## Non-histone chromosomal protein HMG-14 (HMGN1), Bos taurus

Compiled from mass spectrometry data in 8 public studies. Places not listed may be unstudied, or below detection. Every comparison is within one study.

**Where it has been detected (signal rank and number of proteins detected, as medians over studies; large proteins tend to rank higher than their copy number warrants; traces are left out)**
• testis: rank 320 of 4400 (1 study)
• MDBK cells (Bos taurus with Caprine alphaherpesvirus 1): rank 600 of 3100 (1 study)
• MDBK cells: rank 620 of 3100 (1 study)
• endometrial epithelial cells: rank 770 of 1700 (1 study)
• myoblasts: rank 1400 of 4800 (1 study)
• anterior pituitary: rank 1500 of 3800 (1 study)
• blastocyst: rank 1100 of 2200 (2 studies, 960 to 1300)

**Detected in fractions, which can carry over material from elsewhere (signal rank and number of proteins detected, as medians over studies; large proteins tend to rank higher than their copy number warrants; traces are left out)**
• heart, mitochondria: rank 980 of 3500 (1 study)